## Human cytomegalovirus UL135 Protein UL135

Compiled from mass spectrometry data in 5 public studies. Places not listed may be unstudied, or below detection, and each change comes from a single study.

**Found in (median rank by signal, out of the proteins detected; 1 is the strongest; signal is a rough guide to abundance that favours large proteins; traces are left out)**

fibroblasts (Homo sapiens with Human betaherpesvirus 5) [no. 200 of 6900 (1 study)]
HFFF-TERT fibroblasts (Homo sapiens with human cytomegalovirus) [no. 920 of 5800 (1 study)]
HFFF2 cells (Homo sapiens with Human betaherpesvirus 5) [no. 1200 of 6800 (1 study)]
fibroblasts (Homo sapiens with human cytomegalovirus) [no. 1600 of 6600 (1 study)]
HFFF-TERT fibroblasts (Homo sapiens with Human betaherpesvirus 5) [no. 1800 of 7000 (2 studies, 1700 to 1900)]